## Proteome of human CuFi-5 airway epithelial cells carrying intracellular Pseudomonas aeruginosa PAO1 under low calcium (rows 1–234 of 4225)

CuFi-5 is a human bronchial epithelial cell line from a person with cystic fibrosis. Here the cells were infected with the P. aeruginosa laboratory strain PAO1, and samples carrying internalized bacteria were lysed whole, so human and bacterial proteins are measured together. The cells were kept in low-calcium conditions; epithelial junctions depend on calcium, and loosening them can change how readily the bacterium reaches and enters the cells.

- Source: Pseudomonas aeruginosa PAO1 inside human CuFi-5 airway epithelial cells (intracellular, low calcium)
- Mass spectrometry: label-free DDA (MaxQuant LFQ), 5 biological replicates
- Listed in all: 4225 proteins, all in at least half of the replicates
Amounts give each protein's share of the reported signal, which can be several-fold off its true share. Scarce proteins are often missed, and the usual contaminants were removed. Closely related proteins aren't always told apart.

1. Actin, cytoplasmic 1 (ACTB) [P60709] from Homo sapiens [2.2%]
2. Histone H4 (H4C1) [P62805] from Homo sapiens [1.8%]
3. Histone H2A type 1-J (H2AC14/H2AC12/H2AJ/…) [Q99878] from Homo sapiens [1.8%]
4. Major outer membrane lipoprotein (oprI) [P11221] from Pseudomonas aeruginosa [1.6%]
5. Histone H2B type 1-L (H2BC13/H2BC14/H2BC15/…) [Q99880] from Homo sapiens [1.5%]
6. Chaperonin GroEL (groEL) [P30718] from Pseudomonas aeruginosa [1.4%]
7. Outer membrane porin F (oprF) [P13794] from Pseudomonas aeruginosa [1.2%]
8. DNA-binding protein HU-beta (hupB) [P05384] from Pseudomonas aeruginosa [1.1%]
9. Elongation factor Tu (tufA) [P09591] from Pseudomonas aeruginosa [1.1%]
10. Large ribosomal subunit protein bL12 (rplL) [Q9HWC8] from Pseudomonas aeruginosa [0.97%]
11. Vimentin (VIM) [P08670] from Homo sapiens [0.82%]
12. Probable cold-shock protein (PA0456) [Q9I662] from Pseudomonas aeruginosa [0.8%]
13. Histone H3.2 (H3C15) [Q71DI3] from Homo sapiens [0.79%]
14. Large ribosomal subunit protein uL1 (rplA) [Q9HWC6] from Pseudomonas aeruginosa [0.68%]
15. Keratin, type I cytoskeletal 19 (KRT19) [P08727] from Homo sapiens [0.64%]
16. Co-chaperonin GroES (groES) [P30720] from Pseudomonas aeruginosa [0.64%]
17. Type IV major pilin protein PilA (pilA) [P04739] from Pseudomonas aeruginosa [0.59%]
18. Small ribosomal subunit protein bS16 (rpsP) [Q9HXP9] from Pseudomonas aeruginosa [0.58%]
19. Large ribosomal subunit protein uL3 (rplC) [Q9HWD5] from Pseudomonas aeruginosa [0.58%]
20. Exportin-2 (CSE1L) [P55060] from Homo sapiens [0.54%]
21. Small ribosomal subunit protein uS11 (rpsK) [Q9HWF8] from Pseudomonas aeruginosa [0.54%]
22. Large ribosomal subunit protein uL2 (rplB) [Q9HWD8] from Pseudomonas aeruginosa [0.53%]
23. Keratin, type II cytoskeletal 7 (KRT7) [P08729] from Homo sapiens [0.52%]
24. Peptidoglycan-associated lipoprotein (pal) [Q9I4Z4] from Pseudomonas aeruginosa [0.5%]
25. Large ribosomal subunit protein uL18 (rplR) [Q9HWF1] from Pseudomonas aeruginosa [0.5%]
26. Nucleophosmin (NPM1) [P06748] from Homo sapiens [0.48%]
27. Small ribosomal subunit protein uS7 (rpsG) [Q9HWD1] from Pseudomonas aeruginosa [0.48%]
28. Small ribosomal subunit protein uS10 (rpsJ) [Q9HWD4] from Pseudomonas aeruginosa [0.46%]
29. Large ribosomal subunit protein uL5 (rplE) [Q9HWE7] from Pseudomonas aeruginosa [0.45%]
30. Small ribosomal subunit protein uS3 (rpsC) [Q9HWE1] from Pseudomonas aeruginosa [0.44%]
31. Elongation factor Ts (tsf) [O82851] from Pseudomonas aeruginosa [0.44%]
32. Large ribosomal subunit protein bL25 (rplY) [Q9HVC4] from Pseudomonas aeruginosa [0.44%]
33. Large ribosomal subunit protein uL10 (rplJ) [Q9HWC7] from Pseudomonas aeruginosa [0.42%]
34. Large ribosomal subunit protein uL22 (rplV) [Q9HWE0] from Pseudomonas aeruginosa [0.42%]
35. Small ribosomal subunit protein uS14 (rpsN) [Q9HWE8] from Pseudomonas aeruginosa [0.42%]
36. Large ribosomal subunit protein uL13 (rplM) [Q9HVY2] from Pseudomonas aeruginosa [0.42%]
37. Small ribosomal subunit protein uS5 (rpsE) [Q9HWF2] from Pseudomonas aeruginosa [0.42%]
38. Glyceraldehyde-3-phosphate dehydrogenase (GAPDH) [P04406] from Homo sapiens [0.41%]
39. Elongation factor G 1 (fusA) [Q9HWD2] from Pseudomonas aeruginosa [0.41%]
40. Small ribosomal subunit protein uS4 (rpsD) [O52759] from Pseudomonas aeruginosa [0.41%]
41. Large ribosomal subunit protein uL6 (rplF) [Q9HWF0] from Pseudomonas aeruginosa [0.4%]
42. Large ribosomal subunit protein uL24 (rplX) [Q9HWE6] from Pseudomonas aeruginosa [0.39%]
43. Large ribosomal subunit protein uL15 (rplO) [Q9HWF4] from Pseudomonas aeruginosa [0.39%]
44. ATP synthase subunit alpha (atpA) [Q9HT18] from Pseudomonas aeruginosa [0.37%]
45. Large ribosomal subunit protein uL4 (rplD) [Q9HWD6] from Pseudomonas aeruginosa [0.36%]
46. Large ribosomal subunit protein bL19 (rplS) [Q9HXQ2] from Pseudomonas aeruginosa [0.35%]
47. Histone H1.4 (H1-4) [P10412] from Homo sapiens [0.35%]
48. Large ribosomal subunit protein uL16 (rplP) [Q9HWE2] from Pseudomonas aeruginosa [0.33%]
49. Small ribosomal subunit protein uS17 (rpsQ) [Q9HWE4] from Pseudomonas aeruginosa [0.33%]
50. Annexin A2 (ANXA2) [P07355] from Homo sapiens [0.32%]
51. Small ribosomal subunit protein uS8 (rpsH) [Q9HWE9] from Pseudomonas aeruginosa [0.32%]
52. Small ribosomal subunit protein bS1 (rpsA) [Q9HZ71] from Pseudomonas aeruginosa [0.31%]
53. Small ribosomal subunit protein bS20 (rpsT) [Q9HVM1] from Pseudomonas aeruginosa [0.31%, seen in 4 of 5]
54. Large ribosomal subunit protein bL17 (rplQ) [O52761] from Pseudomonas aeruginosa [0.31%]
55. Large ribosomal subunit protein bL9 (rplI) [Q9HUN2] from Pseudomonas aeruginosa [0.31%]
56. Succinate--CoA ligase [ADP-forming] subunit beta (sucC) [P53593] from Pseudomonas aeruginosa [0.31%]
57. Large ribosomal subunit protein uL11 (rplK) [Q9HWC5] from Pseudomonas aeruginosa [0.31%]
58. Ubiquitin-ribosomal protein eS31 fusion protein (RPS27A) [P62979] from Homo sapiens [0.31%]
59. Small ribosomal subunit protein uS9 (rpsI) [Q9HVY3] from Pseudomonas aeruginosa [0.31%]
60. Large ribosomal subunit protein bL21 (rplU) [Q9HVL6] from Pseudomonas aeruginosa [0.3%]
61. Small ribosomal subunit protein uS19 (rpsS) [Q9HWD9] from Pseudomonas aeruginosa [0.3%]
62. Elongation factor 1-alpha 1 (EEF1A1/EEF1A1P5) [P68104] from Homo sapiens [0.3%]
63. ATP synthase subunit beta (atpD) [Q9HT20] from Pseudomonas aeruginosa [0.29%]
64. Small ribosomal subunit protein uS12 (rpsL) [Q9HWD0] from Pseudomonas aeruginosa [0.29%]
65. Small ribosomal subunit protein bS6 (rpsF) [Q9HUM9] from Pseudomonas aeruginosa [0.28%]
66. Small ribosomal subunit protein uS2 (rpsB) [O82850] from Pseudomonas aeruginosa [0.28%]
67. Succinate--CoA ligase [ADP-forming] subunit alpha (sucD) [Q51567] from Pseudomonas aeruginosa [0.26%]
68. Outer membrane protein OprG (oprG) [Q9HWW1] from Pseudomonas aeruginosa [0.26%]
69. Large ribosomal subunit protein uL14 (rplN) [Q9HWE5] from Pseudomonas aeruginosa [0.25%]
70. Chaperone protein DnaK (dnaK) [Q9HV43] from Pseudomonas aeruginosa [0.25%]
71. Large ribosomal subunit protein bL20 (rplT) [Q9I0A2] from Pseudomonas aeruginosa [0.25%]
72. Large ribosomal subunit protein uL30 (rpmD) [Q9HWF3] from Pseudomonas aeruginosa [0.25%]
73. Large ribosomal subunit protein bL31 (rpmE) [Q9HUD0] from Pseudomonas aeruginosa [0.24%]
74. Trigger factor (tig) [Q9I2U2] from Pseudomonas aeruginosa [0.24%]
75. Large ribosomal subunit protein uL29 (rpmC) [Q9HWE3] from Pseudomonas aeruginosa [0.24%]
76. Small ribosomal subunit protein uS15 (rpsO) [Q9HV58] from Pseudomonas aeruginosa [0.23%]
77. Small ribosomal subunit protein uS13 (rpsM) [Q9HWF7] from Pseudomonas aeruginosa [0.22%]
78. Small ribosomal subunit protein bS21 (rpsU) [Q9I5V8] from Pseudomonas aeruginosa [0.21%]
79. Dihydrolipoyllysine-residue succinyltransferase component of 2-oxoglutarate dehydrogenase complex (sucB) [Q9I3D2] from Pseudomonas aeruginosa [0.21%]
80. Histone H2B type 2-E (H2BC21/H2BC3/H2BC17/…) [Q16778] from Homo sapiens [0.21%]
81. Dihydrolipoyl dehydrogenase (lpdG) [Q9I3D1] from Pseudomonas aeruginosa [0.2%]
82. Biotin carboxyl carrier protein of acetyl-CoA carboxylase (accB) [P37799] from Pseudomonas aeruginosa [0.2%]
83. Alkyl hydroperoxide reductase C (ahpC) [Q9I6Z3] from Pseudomonas aeruginosa [0.2%]
84. UspA domain-containing protein (PA3309) [Q9HYT5] from Pseudomonas aeruginosa [0.19%]
85. Large ribosomal subunit protein bL28 (rpmB) [Q9HTN8] from Pseudomonas aeruginosa [0.19%]
86. Tubulin alpha-1C chain (TUBA1C) [Q9BQE3] from Homo sapiens [0.19%]
87. Electron transfer flavoprotein subunit beta (etfB) [Q9HZP6] from Pseudomonas aeruginosa [0.19%]
88. Nucleoside diphosphate kinase (ndk) [Q59636] from Pseudomonas aeruginosa [0.19%]
89. Tubulin beta-4B chain (TUBB4B) [P68371] from Homo sapiens [0.19%]
90. Prelamin-A/C (LMNA) [P02545] from Homo sapiens [0.19%]
91. Histone H1.5 (H1-5) [P16401] from Homo sapiens [0.18%]
92. DNA-directed RNA polymerase subunit alpha (rpoA) [O52760] from Pseudomonas aeruginosa [0.18%]
93. Large ribosomal subunit protein uL23 (rplW) [Q9HWD7] from Pseudomonas aeruginosa [0.18%]
94. Response regulator ErdR (erdR) [Q9HY22] from Pseudomonas aeruginosa [0.18%]
95. ATP synthase subunit b (atpF) [Q9HT16] from Pseudomonas aeruginosa [0.18%]
96. 60 kDa heat shock protein, mitochondrial (HSPD1) [P10809] from Homo sapiens [0.18%]
97. Succinate dehydrogenase iron-sulfur subunit (sdhB) [Q9I3D4] from Pseudomonas aeruginosa [0.17%]
98. Large ribosomal subunit protein bL33 (rpmG) [Q9HTN9] from Pseudomonas aeruginosa [0.17%]
99. Peptidyl-prolyl cis-trans isomerase C (ppiC2) [Q9HWK5] from Pseudomonas aeruginosa [0.17%]
100. Leucine--tRNA ligase, cytoplasmic (LARS1) [Q9P2J5] from Homo sapiens [0.17%]
101. Large ribosomal subunit protein bL27 (rpmA) [Q9HVL7] from Pseudomonas aeruginosa [0.17%, seen in 4 of 5]
102. Ubiquinol-cytochrome c reductase iron-sulfur subunit (PA4431) [Q9HVY4] from Pseudomonas aeruginosa [0.16%]
103. Large ribosomal subunit protein bL32 (rpmF) [Q9HZN4] from Pseudomonas aeruginosa [0.16%]
104. Endoplasmin (HSP90B1) [P14625] from Homo sapiens [0.16%]
105. Superoxide dismutase [Fe] (sodB) [P53641] from Pseudomonas aeruginosa [0.16%]
106. Endoplasmic reticulum chaperone BiP (HSPA5) [P11021] from Homo sapiens [0.16%]
107. Thioredoxin peroxidase (PA3529) [Q9HY81] from Pseudomonas aeruginosa [0.16%]
108. Keratin, type I cytoskeletal 18 (KRT18) [P05783] from Homo sapiens [0.15%]
109. DNA-directed RNA polymerase subunit beta' (rpoC) [Q9HWC9] from Pseudomonas aeruginosa [0.15%]
110. Galectin-1 (LGALS1) [P09382] from Homo sapiens [0.15%]
111. Heterogeneous nuclear ribonucleoproteins A2/B1 (HNRNPA2B1) [P22626] from Homo sapiens [0.15%]
112. Probable ATP-dependent RNA helicase DDX17 (DDX17) [Q92841] from Homo sapiens [0.15%]
113. Electron transfer flavoprotein subunit alpha (etfA) [Q9HZP7] from Pseudomonas aeruginosa [0.15%]
114. Elongation factor P (efp) [Q9HZZ2] from Pseudomonas aeruginosa [0.14%]
115. Porin D (oprD) [P32722] from Pseudomonas aeruginosa [0.14%]
116. Arginine deiminase (arcA) [P13981] from Pseudomonas aeruginosa [0.14%]
117. 2-oxoglutarate dehydrogenase E1 component (sucA) [Q9I3D3] from Pseudomonas aeruginosa [0.14%]
118. L-glutamate/L-aspartate-binding protein (PA1342) [Q9I402] from Pseudomonas aeruginosa [0.14%]
119. Polyribonucleotide nucleotidyltransferase (pnp) [Q9HV59] from Pseudomonas aeruginosa [0.14%]
120. ATP synthase F(1) complex subunit beta, mitochondrial (ATP5F1B) [P06576] from Homo sapiens [0.14%]
121. Calnexin (CANX) [P27824] from Homo sapiens [0.14%]
122. Major cold shock protein CspA (cspA) [P95459] from Pseudomonas aeruginosa [0.13%]
123. Isocitrate dehydrogenase [NADP] (idh) [Q9I0L4] from Pseudomonas aeruginosa [0.13%]
124. Adenosylhomocysteinase (ahcY) [Q9I685] from Pseudomonas aeruginosa [0.13%]
125. 2-methylisocitrate lyase (prpB) [Q9I5E2] from Pseudomonas aeruginosa [0.13%]
126. Non-selective voltage-gated ion channel VDAC1 (VDAC1) [P21796] from Homo sapiens [0.13%]
127. Dihydrolipoyllysine-residue acetyltransferase component of pyruvate dehydrogenase complex (aceF) [Q59638] from Pseudomonas aeruginosa [0.13%]
128. Heterogeneous nuclear ribonucleoprotein U (HNRNPU) [Q00839] from Homo sapiens [0.13%]
129. Electrogenic aspartate/glutamate antiporter SLC25A12, mitochondrial (SLC25A12) [O75746] from Homo sapiens [0.12%]
130. Peptide chain release factor 1 (prfA) [P42806] from Pseudomonas aeruginosa [0.12%]
131. Pyruvate kinase PKM (PKM) [P14618] from Homo sapiens [0.12%]
132. RNA-binding protein Hfq (hfq) [Q9HUM0] from Pseudomonas aeruginosa [0.12%]
133. Small ribosomal subunit protein bS18 (rpsR) [Q9HUN0] from Pseudomonas aeruginosa [0.12%]
134. CD59 glycoprotein (CD59) [P13987] from Homo sapiens [0.12%]
135. DNA-directed RNA polymerase subunit beta (rpoB) [Q51561] from Pseudomonas aeruginosa [0.12%]
136. 3-oxoacyl-[acyl-carrier-protein] reductase FabG (fabG) [O54438] from Pseudomonas aeruginosa [0.12%]
137. MvaT DNA-binding domain-containing protein (PA2667) [Q9I0H1] from Pseudomonas aeruginosa [0.12%]
138. Tubulin beta chain (TUBB) [P07437] from Homo sapiens [0.12%]
139. Succinate dehydrogenase flavoprotein subunit (sdhA) [Q9I3D5] from Pseudomonas aeruginosa [0.12%]
140. Aminopeptidase N (ANPEP) [P15144] from Homo sapiens [0.12%]
141. Tubulin beta-8 chain (TUBB8) [Q3ZCM7] from Homo sapiens [0.12%]
142. Ketol-acid reductoisomerase (NADP(+)) (ilvC) [Q9HVA2] from Pseudomonas aeruginosa [0.12%]
143. ADP/ATP translocase 3 (SLC25A6) [P12236] from Homo sapiens [0.12%]
144. Calreticulin (CALR) [P27797] from Homo sapiens [0.11%]
145. Aconitate hydratase B (acnB) [Q9I2V5] from Pseudomonas aeruginosa [0.11%]
146. Transforming growth factor-beta-induced protein ig-h3 (TGFBI) [Q15582] from Homo sapiens [0.11%]
147. Probable cold-shock protein (PA1159) [Q9I4H8] from Pseudomonas aeruginosa [0.11%]
148. Single-stranded DNA-binding protein (ssb) [P40947] from Pseudomonas aeruginosa [0.11%]
149. Glyceraldehyde-3-phosphate dehydrogenase (PA3001) [Q9HZK4] from Pseudomonas aeruginosa [0.11%]
150. S-adenosylmethionine synthase (metK) [Q9I5Z0] from Pseudomonas aeruginosa [0.11%]
151. Ornithine carbamoyltransferase, catabolic (arcB) [P08308] from Pseudomonas aeruginosa [0.1%]
152. Probable DNA binding protein (PA3940) [Q9HX76] from Pseudomonas aeruginosa [0.1%]
153. Ras-related protein Rab-1B (RAB1B) [Q9H0U4] from Homo sapiens [0.1%]
154. Sec translocon accessory complex subunit YajC (PA3822) [Q9HXI0] from Pseudomonas aeruginosa [0.1%]
155. Heterogeneous nuclear ribonucleoprotein C (HNRNPC) [B4DY08] from Homo sapiens [0.098%]
156. Protein S100-A10 (S100A10) [P60903] from Homo sapiens [0.098%]
157. ATP synthase F(1) complex subunit alpha, mitochondrial (ATP5F1A) [P25705] from Homo sapiens [0.098%]
158. Heat shock protein HSP 90-beta (HSP90AB1) [P08238] from Homo sapiens [0.097%]
159. Insulin-cleaving metalloproteinase outer membrane protein (icmP) [Q9HW32] from Pseudomonas aeruginosa [0.096%]
160. Microsomal glutathione S-transferase 1 (MGST1) [P10620] from Homo sapiens [0.096%]
161. Probable outer membrane protein (PA2760) [Q9I083] from Pseudomonas aeruginosa [0.096%]
162. 10 kDa heat shock protein, mitochondrial (HSPE1) [P61604] from Homo sapiens [0.095%]
163. Translation initiation factor IF-2 (infB) [Q9HV55] from Pseudomonas aeruginosa [0.095%]
164. Azurin (azu) [P00282] from Pseudomonas aeruginosa [0.095%]
165. Caveolin-1 (CAV1) [Q03135] from Homo sapiens [0.095%]
166. Myosin light polypeptide 6 (MYL6) [P60660] from Homo sapiens [0.095%]
167. Protein disulfide-isomerase A3 (PDIA3) [P30101] from Homo sapiens [0.094%]
168. Probable outer membrane protein (PA1288) [Q9I456] from Pseudomonas aeruginosa [0.094%]
169. B-type flagellin (fliC) [P72151] from Pseudomonas aeruginosa [0.093%]
170. Stress-70 protein, mitochondrial (HSPA9) [P38646] from Homo sapiens [0.093%]
171. Biotin carboxylase (accC) [P37798] from Pseudomonas aeruginosa [0.093%]
172. Pyruvate dehydrogenase E1 component (aceE) [Q59637] from Pseudomonas aeruginosa [0.092%]
173. Keratin, type II cytoskeletal 8 (KRT8) [P05787] from Homo sapiens [0.092%]
174. Serpin H1 (SERPINH1) [P50454] from Homo sapiens [0.091%]
175. Myosin-9 (MYH9) [P35579] from Homo sapiens [0.091%]
176. Peptidyl-prolyl cis-trans isomerase B (PPIB) [P23284] from Homo sapiens [0.091%]
177. Isocitrate dehydrogenase [NADP] (icd) [Q9I0L5] from Pseudomonas aeruginosa [0.091%]
178. Inorganic pyrophosphatase (ppa) [Q9HWZ6] from Pseudomonas aeruginosa [0.089%]
179. Anaerobically-induced outer membrane porin OprE (oprE) [G3XDA5] from Pseudomonas aeruginosa [0.089%]
180. Solute carrier family 25 member 3 (SLC25A3) [F8VVM2] from Homo sapiens [0.088%]
181. Heat shock cognate 71 kDa protein (HSPA8) [P11142] from Homo sapiens [0.087%]
182. Heterogeneous nuclear ribonucleoprotein A1 (HNRNPA1) [P09651] from Homo sapiens [0.087%]
183. Protein disulfide-isomerase (P4HB) [P07237] from Homo sapiens [0.086%]
184. ATP synthase subunit delta (atpH) [Q9HT17] from Pseudomonas aeruginosa [0.086%]
185. ATP synthase epsilon chain (atpC) [Q9HT21] from Pseudomonas aeruginosa [0.085%]
186. Histone H2A.V (H2AZ2/H2AZ1) [Q71UI9] from Homo sapiens [0.084%]
187. Inosine-5'-monophosphate dehydrogenase (guaB) [Q9HXM5] from Pseudomonas aeruginosa [0.084%]
188. Malate dehydrogenase, mitochondrial (MDH2) [P40926] from Homo sapiens [0.083%]
189. ATP synthase gamma chain (atpG) [Q9HT19] from Pseudomonas aeruginosa [0.082%]
190. Unconventional myosin-Ic (MYO1C) [O00159] from Homo sapiens [0.082%]
191. Plectin (PLEC) [Q15149] from Homo sapiens [0.081%]
192. Large ribosomal subunit protein uL14 (RPL23) [P62829] from Homo sapiens [0.081%]
193. Glycine zipper domain-containing protein (PA0070) [Q9I762] from Pseudomonas aeruginosa [0.08%]
194. RidA family protein (PA5339) [Q9HTL9] from Pseudomonas aeruginosa [0.08%]
195. MvaT (mvaT) [Q9HW86] from Pseudomonas aeruginosa [0.08%]
196. 14-3-3 protein epsilon (YWHAE) [P62258] from Homo sapiens [0.08%]
197. Lipid A deacylase PagL (pagL) [Q9HVD1] from Pseudomonas aeruginosa [0.08%]
198. Thioredoxin (trxA) [Q9X2T1] from Pseudomonas aeruginosa [0.079%]
199. L-lactate dehydrogenase A chain (LDHA) [P00338] from Homo sapiens [0.079%]
200. Glycine zipper 2TM domain-containing protein (PA1053) [Q9I4S1] from Pseudomonas aeruginosa [0.079%]
201. Chaperone protein HtpG (htpG) [Q9I3C5] from Pseudomonas aeruginosa [0.078%]
202. Core histone macro-H2A.1 (MACROH2A1) [O75367] from Homo sapiens [0.078%]
203. Prohibitin-2 (PHB2) [Q99623] from Homo sapiens [0.077%]
204. Probable cytochrome c1 (PA4429) [Q9HVY6] from Pseudomonas aeruginosa [0.077%]
205. NADP-dependent malic enzyme (PA5046) [Q9HUD3] from Pseudomonas aeruginosa [0.077%]
206. Serine hydroxymethyltransferase 3 (glyA3) [Q9HVI7] from Pseudomonas aeruginosa [0.076%]
207. Translation initiation factor IF-3 (infC) [Q9I0A0] from Pseudomonas aeruginosa [0.076%]
208. Aspartate aminotransferase (aspC) [P72173] from Pseudomonas aeruginosa [0.075%]
209. Ribonuclease E (rne) [Q9HZM8] from Pseudomonas aeruginosa [0.075%]
210. Ribonucleoside-diphosphate reductase (nrdA) [Q9I4I1] from Pseudomonas aeruginosa [0.074%]
211. Fructose-bisphosphate aldolase (fba) [Q9I5Y1] from Pseudomonas aeruginosa [0.074%]
212. Enolase (eno) [Q9HXZ5] from Pseudomonas aeruginosa [0.074%]
213. UPF0312 protein PA0423 (PA0423) [Q9I690] from Pseudomonas aeruginosa [0.073%]
214. Phosphoenolpyruvate carboxykinase (ATP) (pckA) [Q9HTZ7] from Pseudomonas aeruginosa [0.073%]
215. Transcription termination/antitermination protein NusG (nusG) [Q9HWC4] from Pseudomonas aeruginosa [0.073%]
216. 3-oxoacyl-[acyl-carrier-protein] synthase 1 (fabB) [Q9I3B2] from Pseudomonas aeruginosa [0.072%]
217. ATP-dependent Clp protease proteolytic subunit 1 (clpP1) [Q9I2U1] from Pseudomonas aeruginosa [0.071%]
218. Alpha-enolase (ENO1) [P06733] from Homo sapiens [0.071%]
219. Microtubule-actin cross-linking factor 1, isoforms 1/2/3/4/5 (MACF1) [Q9UPN3] from Homo sapiens [0.07%]
220. Ras-related protein Rab-6A (RAB6A) [P20340] from Homo sapiens [0.07%]
221. Non-selective voltage-gated ion channel VDAC2 (VDAC2) [P45880] from Homo sapiens [0.07%]
222. Peptidyl-prolyl cis-trans isomerase (PA3262) [Q9HYX8] from Pseudomonas aeruginosa [0.069%]
223. Succinate dehydrogenase hydrophobic membrane anchor subunit (sdhD) [Q9I3D6] from Pseudomonas aeruginosa [0.068%]
224. Restriction endonuclease subunit S (PA2734) [Q9I0A8] from Pseudomonas aeruginosa [0.068%]
225. Ribosome-recycling factor (frr) [O82853] from Pseudomonas aeruginosa [0.068%]
226. Heat shock protein beta-1 (HSPB1) [P04792] from Homo sapiens [0.067%]
227. Carbamate kinase (arcC) [P13982] from Pseudomonas aeruginosa [0.067%]
228. Heterogeneous nuclear ribonucleoprotein M (HNRNPM) [P52272] from Homo sapiens [0.066%]
229. Amino acid transporter heavy chain SLC3A2 (SLC3A2) [P08195] from Homo sapiens [0.066%]
230. ATP-dependent RNA helicase RhlE (rhlE) [Q9I689] from Pseudomonas aeruginosa [0.065%]
231. Protein disulfide-isomerase A6 (PDIA6) [Q15084] from Homo sapiens [0.065%]
232. Peptidyl-prolyl cis-trans isomerase (slyD) [Q9I5A3] from Pseudomonas aeruginosa [0.065%]
233. Neuroblast differentiation-associated protein AHNAK (AHNAK) [Q09666] from Homo sapiens [0.065%]
234. Skp-like protein (PA3647) [Q9HXY5] from Pseudomonas aeruginosa [0.064%]

Both organisms are prominent among the most abundant proteins. On the human side these are histones, cytoplasmic actin, vimentin and the simple-epithelial keratins 7 and 19; on the bacterial side they are the outer-membrane lipoproteins OprI and Pal, the porin OprF, the type IV pilin PilA, GroEL/GroES and many ribosomal proteins. Because the lysate is a mixture, where a bacterial protein ranks relative to host proteins depends partly on how many bacteria each sample held.